slc30a9 (Proton-coupled zinc antiporter SLC30A9, mitochondrial), Danio rerio

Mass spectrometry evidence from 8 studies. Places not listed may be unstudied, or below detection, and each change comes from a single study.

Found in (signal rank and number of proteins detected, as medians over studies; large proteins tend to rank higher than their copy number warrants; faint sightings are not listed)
  brain | #380 of 800 (1 study)
  retina | #500 of 1300 (1 study)
  sperm | #2100 of 4700 (1 study)
  ventricle | #2200 of 5000 (1 study)
  atrium | #2300 of 5300 (1 study)
  eye | #1800 of 2700 (1 study)
  embryo | #2300 of 3800 (1 study)
  liver | #3600 of 5200 (1 study)
  larval trunk | #4400 of 6800 (1 study)